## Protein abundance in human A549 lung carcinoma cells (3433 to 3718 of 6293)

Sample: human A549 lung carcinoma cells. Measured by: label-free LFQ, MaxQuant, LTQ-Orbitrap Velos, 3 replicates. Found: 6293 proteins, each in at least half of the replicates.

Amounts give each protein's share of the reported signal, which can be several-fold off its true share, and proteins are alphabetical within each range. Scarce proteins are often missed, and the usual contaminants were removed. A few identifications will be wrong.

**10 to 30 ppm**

| gene | protein |
| --- | --- |
| AAK1 | AP2-associated protein kinase 1 |
| ABRACL | Costars family protein ABRACL |
| ADD2 | Beta-adducin |
| AK4 | Adenylate kinase 4, mitochondrial |
| AKAP17A | A-kinase anchor protein 17A |
| ANAPC5 | Anaphase-promoting complex subunit 5 |
| ANKRD17 | Ankyrin repeat domain-containing protein 17 |
| ANLN | Anillin |
| APIP | Methylthioribulose-1-phosphate dehydratase |
| ARFGAP3 | ADP-ribosylation factor GTPase-activating protein 3 |
| ARHGEF12 | Rho guanine nucleotide exchange factor 12 |
| ARL8B | ADP-ribosylation factor-like protein 8B |
| ARPC1A | Actin-related protein 2/3 complex subunit 1A |
| ARPC5L | Actin-related protein 2/3 complex subunit 5-like protein |
| ARPP19 | cAMP-regulated phosphoprotein 19 |
| ASCC1 | Activating signal cointegrator 1 complex subunit 1 |
| ASPHD2 | Aspartate beta-hydroxylase domain-containing protein 2 |
| ATP13A3 | Polyamine-transporting ATPase 13A3 |
| ATP5MJ | ATP synthase F(0) complex subunit j, mitochondrial |
| ATP6AP1 | V-type proton ATPase subunit S1 |
| ATPAF2 | ATP synthase mitochondrial F1 complex assembly factor 2 |
| B3GLCT | Beta-1,3-glucosyltransferase |
| B4DDJ2 | cDNA FLJ59459, highly similar to WW domain-binding protein 2 |
| B4DN31 | Chitinase domain-containing protein 1 |
| BLM | RecQ-like DNA helicase BLM |
| BRAP | BRCA1-associated protein |
| BRCC3 | Lys-63-specific deubiquitinase BRCC36 |
| BRI3BP | BRI3-binding protein |
| BST1 | ADP-ribosyl cyclase/cyclic ADP-ribose hydrolase 2 |
| BUB1B | Mitotic checkpoint serine/threonine-protein kinase BUB1 beta |
| C11orf54 | Ester hydrolase C11orf54 |
| C2CD5 | C2 domain-containing protein 5 |
| C6orf120 | UPF0669 protein C6orf120 |
| CAAP1 | Caspase activity and apoptosis inhibitor 1 |
| CARS2 | Probable cysteine--tRNA ligase, mitochondrial |
| CASP3 | Caspase-3 |
| CASP7 | Caspase-7 |
| CC2D1A | Coiled-coil and C2 domain-containing protein 1A |
| CC2D1B | Coiled-coil and C2 domain-containing protein 1B |
| CCDC51 | Mitochondrial potassium channel |
| CCDC93 | Coiled-coil domain-containing protein 93 |
| CD55 | Complement decay-accelerating factor |
| CDIPT | CDP-diacylglycerol--inositol 3-phosphatidyltransferase |
| CDKAL1 | Threonylcarbamoyladenosine tRNA methylthiotransferase |
| CELSR1 | Cadherin EGF LAG seven-pass G-type receptor 1 |
| CEP41 | Centrosomal protein of 41 kDa |
| CHCHD2/CHCHD2P9 | Coiled-coil-helix-coiled-coil-helix domain-containing protein 2 |
| CHCHD6 | MICOS complex subunit MIC25 |
| CIAO2A | Cytosolic iron-sulfur assembly component 2A |
| CKMT1A | Creatine kinase U-type, mitochondrial |
| CLU | Clusterin |
| CNPY3 | Protein canopy homolog 3 |
| COX16 | Cytochrome c oxidase assembly protein COX16 homolog, mitochondrial |
| CPSF4 | Cleavage and polyadenylation specificity factor subunit 4 |
| CRLF3 | Cytokine receptor-like factor 3 |
| CUTC | Copper homeostasis protein cutC homolog |
| CWC15 | Spliceosome-associated protein CWC15 homolog |
| CWC22 | Pre-mRNA-splicing factor CWC22 homolog |
| CYFIP2 | Cytoplasmic FMR1-interacting protein 2 |
| CYTB | Cytochrome b |
| DAXX | Death domain-associated protein 6 |
| DCK | Deoxycytidine kinase |
| DCTD | Deoxycytidylate deaminase |
| DERL1 | Derlin-1 |
| DHTKD1 | 2-oxoadipate dehydrogenase complex component E1 |
| DHX33 | ATP-dependent RNA helicase DHX33 |
| DHX35 | Probable ATP-dependent RNA helicase DHX35 |
| DNAH5 | Dynein axonemal heavy chain 5 |
| DOCK9 | Dedicator of cytokinesis protein 9 |
| DR1 | Protein Dr1 |
| DYNLL2 | Dynein light chain 2, cytoplasmic |
| EED | Polycomb protein EED |
| EFR3A | Protein EFR3 homolog A |
| EGLN1 | Egl nine homolog 1 |
| EHHADH | Peroxisomal bifunctional enzyme |
| ENY2 | Transcription and mRNA export factor ENY2 |
| ERGIC3 | Endoplasmic reticulum-Golgi intermediate compartment protein 3 |
| EXD2 | Exonuclease 3'-5' domain-containing protein 2 |
| F11R | Junctional adhesion molecule A |
| FAM114A1 | Protein NOXP20 |
| FAM114A2 | Protein FAM114A2 |
| FAM20B | Glycosaminoglycan xylosylkinase |
| FANCD2 | Fanconi anemia group D2 protein |
| FAT1 | Protocadherin Fat 1 |
| FBXO21 | F-box only protein 21 |
| FBXO3 | F-box only protein 3 |
| FIBP | Acidic fibroblast growth factor intracellular-binding protein |
| FOSL2 | Fos-related antigen 2 |
| FRG1 | Protein FRG1 |
| GALNS | N-acetylgalactosamine-6-sulfatase |
| GCDH | Glutaryl-CoA dehydrogenase, mitochondrial |
| GDPGP1 | GDP-D-glucose phosphorylase 1 |
| GGA2 | ADP-ribosylation factor-binding protein GGA2 |
| GHITM | Growth hormone-inducible transmembrane protein |
| GINS3 | DNA replication complex GINS protein PSF3 |
| GLCE | D-glucuronyl C5-epimerase |
| GNL3L | Guanine nucleotide-binding protein-like 3-like protein |
| GPX1 | Glutathione peroxidase 1 |
| GTF2E1 | General transcription factor IIE subunit 1 |
| GYG1 | Glycogenin-1 |
| HARS2 | Histidine--tRNA ligase, mitochondrial |
| HEATR5A | HEAT repeat-containing protein 5A |
| HEATR5B | HEAT repeat-containing protein 5B |
| HINT3 | Adenosine 5'-monophosphoramidase HINT3 |
| HLA-C | HLA class I histocompatibility antigen, C alpha chain |
| HSD17B7 | 3-keto-steroid reductase/17-beta-hydroxysteroid dehydrogenase 7 |
| HSPA13 | Heat shock 70 kDa protein 13 |
| HTT | Huntingtin |
| IFT81 | Intraflagellar transport protein 81 homolog |
| IGF1R | Insulin-like growth factor 1 receptor |
| IGFBP4 | Insulin-like growth factor-binding protein 4 |
| IREB2 | Iron-responsive element-binding protein 2 |
| ISG20L2 | Interferon-stimulated 20 kDa exonuclease-like 2 |
| ITGA5 | Integrin alpha-5 |
| ITPRIP | Inositol 1,4,5-trisphosphate receptor-interacting protein |
| ITSN2 | Intersectin-2 |
| KANK2 | KN motif and ankyrin repeat domain-containing protein 2 |
| KDELR1 | ER lumen protein-retaining receptor 1 |
| KIAA0319L | Dyslexia-associated protein KIAA0319-like protein |
| KIF1B | Kinesin-like protein KIF1B |
| KIFC3 | Kinesin-like protein KIFC3 |
| KMT2D | Histone-lysine N-methyltransferase 2D |
| KRAS | GTPase KRas |
| KRI1 | Protein KRI1 homolog |
| LAMP1 | Lysosome-associated membrane glycoprotein 1 |
| LARP4B | La-related protein 4B |
| LCLAT1 | Lysocardiolipin acyltransferase 1 |
| LEO1 | RNA polymerase-associated protein LEO1 |
| LMAN2L | VIP36-like protein |
| LSM8 | U6 snRNA-associated Sm-like protein LSm8 |
| LSR | Lipolysis-stimulated lipoprotein receptor |
| MAN1A1 | Mannosyl-oligosaccharide 1,2-alpha-mannosidase IA |
| MAN2B1 | Lysosomal alpha-mannosidase |
| MAP2K4 | Dual specificity mitogen-activated protein kinase kinase 4 |
| MAP3K7 | Mitogen-activated protein kinase kinase kinase 7 |
| MAP4K4 | Mitogen-activated protein kinase kinase kinase kinase 4 |
| MAP4K5 | Mitogen-activated protein kinase kinase kinase kinase 5 |
| MAP7D1 | MAP7 domain-containing protein 1 |
| MAPK8 | Mitogen-activated protein kinase 8 |
| MAPKAPK2 | MAP kinase-activated protein kinase 2 |
| MCRIP1 | Mapk-regulated corepressor-interacting protein 1 |
| MED1 | Mediator of RNA polymerase II transcription subunit 1 |
| MEF2D | Myocyte-specific enhancer factor 2D |
| MELTF | Melanotransferrin |
| METTL2B | tRNA N(3)-cytidine methyltransferase METTL2B |
| MGA | MAX gene-associated protein |
| MICALL1 | MICAL-like protein 1 |
| MOCS2 | Molybdopterin synthase catalytic subunit |
| MPDU1 | Mannose-P-dolichol utilization defect 1 protein |
| MPDZ | Multiple PDZ domain protein |
| MRC2 | C-type mannose receptor 2 |
| MRPL24 | Large ribosomal subunit protein uL24m |
| MRPL35 | Large ribosomal subunit protein bL35m |
| MRPS6 | Small ribosomal subunit protein bS6m |
| MSRA | Mitochondrial peptide methionine sulfoxide reductase |
| MT-ND4 | NADH-ubiquinone oxidoreductase chain 4 |
| MTCH1 | Mitochondrial carrier homolog 1 |
| MYD88 | Myeloid differentiation primary response protein MyD88 |
| MYO10 | Unconventional myosin-X |
| NAA35 | N-alpha-acetyltransferase 35, NatC auxiliary subunit |
| NANP | N-acylneuraminate-9-phosphatase |
| NDUFB11 | NADH dehydrogenase [ubiquinone] 1 beta subcomplex subunit 11, mitochondrial |
| NDUFV2 | NADH dehydrogenase [ubiquinone] flavoprotein 2, mitochondrial |
| NEK7 | Serine/threonine-protein kinase Nek7 |
| NOP53 | Ribosome biogenesis protein NOP53 |
| NR2F2 | COUP transcription factor 2 |
| NUDT19 | Acyl-coenzyme A diphosphatase NUDT19 |
| NUDT4 | Diphosphoinositol polyphosphate phosphohydrolase 2 |
| NUP35 | Nucleoporin NUP35 |
| NUP42 | Nucleoporin NUP42 |
| NUP43 | Nucleoporin Nup43 |
| OCLN | Occludin |
| OPTN | Optineurin |
| ORMDL2 | ORM1-like protein 2 |
| OXSM | 3-oxoacyl-[acyl-carrier-protein] synthase, mitochondrial |
| PAM16 | Mitochondrial import inner membrane translocase subunit TIM16 |
| PARP14 | Protein mono-ADP-ribosyltransferase PARP14 |
| PCNP | PEST proteolytic signal-containing nuclear protein |
| PDCD10 | Programmed cell death protein 10 |
| PDF | Peptide deformylase, mitochondrial |
| PHF14 | PHD finger protein 14 |
| PHF2 | Lysine-specific demethylase PHF2 |
| PI4KB | Phosphatidylinositol 4-kinase beta |
| PIGO | GPI ethanolamine phosphate transferase 3, catalytic subunit |
| PITHD1 | PITH domain-containing protein 1 |
| PLEKHA5 | Pleckstrin homology domain-containing family A member 5 |
| PLEKHG3 | Pleckstrin homology domain-containing family G member 3 |
| POLD3 | DNA polymerase delta subunit 3 |
| POLR1D |  |
| PPAN | Suppressor of SWI4 1 homolog |
| PPHLN1 | Periphilin-1 |
| PPIH | Peptidyl-prolyl cis-trans isomerase H |
| PPIP5K2 | Inositol hexakisphosphate and diphosphoinositol-pentakisphosphate kinase 2 |
| PRKACB | cAMP-dependent protein kinase catalytic subunit beta |
| PTPRK | Receptor-type tyrosine-protein phosphatase kappa |
| PUDP | Pseudouridine-5'-phosphatase |
| PUS1 | Pseudouridylate synthase 1 homolog |
| QSER1 | Glutamine and serine-rich protein 1 |
| RAB27A | Ras-related protein Rab-27A |
| RAB5B | Ras-related protein Rab-5B |
| RABL6 | Rab-like protein 6 |
| RAI1 | Retinoic acid-induced protein 1 |
| RAP2B | Ras-related protein Rap-2b |
| RARS2 | Probable arginine--tRNA ligase, mitochondrial |
| RBM42 | RNA-binding protein 42 |
| RBMX2 | RNA-binding motif protein, X-linked 2 |
| REL | Proto-oncogene c-Rel |
| RIDA | 2-iminobutanoate/2-iminopropanoate deaminase |
| RINT1 | RAD50-interacting protein 1 |
| RMDN1 | Regulator of microtubule dynamics protein 1 |
| RNF14 | E3 ubiquitin-protein ligase RNF14 |
| RNF2 | E3 ubiquitin-protein ligase RING2 |
| RRAGC | Ras-related GTP-binding protein C |
| RTCA | RNA 3'-terminal phosphate cyclase |
| SACS | Sacsin |
| SAMD4B | Protein Smaug homolog 2 |
| SAR1B | Small COPII coat GTPase SAR1B |
| SCARB1 | Scavenger receptor class B member 1 |
| SETD1A | Histone-lysine N-methyltransferase SETD1A |
| SETDB1 | Histone-lysine N-methyltransferase SETDB1 |
| SETX | Probable helicase senataxin |
| SFXN2 | Sideroflexin-2 |
| SLC12A7 | Solute carrier family 12 member 7 |
| SLC38A1 | Sodium-coupled neutral amino acid symporter 1 |
| SLC44A1 | Choline transporter-like protein 1 |
| SMAD4 | Mothers against decapentaplegic homolog 4 |
| SMAP | Small acidic protein |
| SMAP2 | Stromal membrane-associated protein 2 |
| SMC5 | Structural maintenance of chromosomes protein 5 |
| SNAP23 | Synaptosomal-associated protein 23 |
| SNRNP27 | U4/U6.U5 small nuclear ribonucleoprotein 27 kDa protein |
| SPTBN2 | Spectrin beta chain, non-erythrocytic 2 |
| SRFBP1 | Serum response factor-binding protein 1 |
| STAM2 | Signal transducing adapter molecule 2 |
| STAT5A | Signal transducer and activator of transcription 5A |
| STEAP2 | Metalloreductase STEAP2 |
| STK39 | STE20/SPS1-related proline-alanine-rich protein kinase |
| STRA6 | Receptor for retinol uptake STRA6 |
| SYNGR2 | Synaptogyrin-2 |
| TAMM41 | Phosphatidate cytidylyltransferase, mitochondrial |
| TAX1BP1 | Tax1-binding protein 1 |
| TAX1BP3 | Tax1-binding protein 3 |
| TBC1D13 | TBC1 domain family member 13 |
| TBC1D23 | TBC1 domain family member 23 |
| TELO2 | Telomere length regulation protein TEL2 homolog |
| TERF2 | Telomeric repeat-binding factor 2 |
| THAP12 | 52 kDa repressor of the inhibitor of the protein kinase |
| THG1L | Probable tRNA(His) guanylyltransferase |
| THYN1 | Thymocyte nuclear protein 1 |
| TIMELESS | Protein timeless homolog |
| TMCO1 | Calcium load-activated calcium channel |
| TMED1 | Transmembrane emp24 domain-containing protein 1 |
| TMF1 | TATA element modulatory factor |
| TNPO2 | Transportin-2 |
| TONSL | Tonsoku-like protein |
| TPD52L1 | Tumor protein D53 |
| TRAF2 | TNF receptor-associated factor 2 |
| TRIM47 | E3 ubiquitin-protein ligase TRIM47 |
| TRIM5 | Tripartite motif-containing protein 5 |
| TTC19 | Tetratricopeptide repeat protein 19, mitochondrial |
| TXLNG | Gamma-taxilin |
| TYSND1 | Peroxisomal leader peptide-processing protease |
| UAP1 | UDP-N-acetylhexosamine pyrophosphorylase |
| UBE2T | Ubiquitin-conjugating enzyme E2 T |
| UBP1 | Upstream-binding protein 1 |
| UBR1 | E3 ubiquitin-protein ligase UBR1 |
| UBR2 | E3 ubiquitin-protein ligase UBR2 |
| UBXN4 | UBX domain-containing protein 4 |
| UBXN6 | UBX domain-containing protein 6 |
| UIMC1 | BRCA1-A complex subunit RAP80 |
| UNC119B | Protein unc-119 homolog B |
| UQCRQ | Cytochrome b-c1 complex subunit 8 |
| URI1 | Unconventional prefoldin RPB5 interactor 1 |
| VLDLR | Very low-density lipoprotein receptor |
| VPS13A | Intermembrane lipid transfer protein VPS13A |
| VPS36 | Vacuolar protein-sorting-associated protein 36 |
| VPS50 | Syndetin |
| WDCP | WD repeat and coiled-coil-containing protein |
| WRAP53 | Telomerase Cajal body protein 1 |
| YBX3 | Y-box-binding protein 3 |
| YTHDF1 | YTH domain-containing family protein 1 |
| YY1 | Transcriptional repressor protein YY1 |
| ZNF148 | Zinc finger protein 148 |
| ZNF318 | Zinc finger protein 318 |
| ZNF592 | Zinc finger protein 592 |
| ZNF598 | E3 ubiquitin-protein ligase ZNF598 |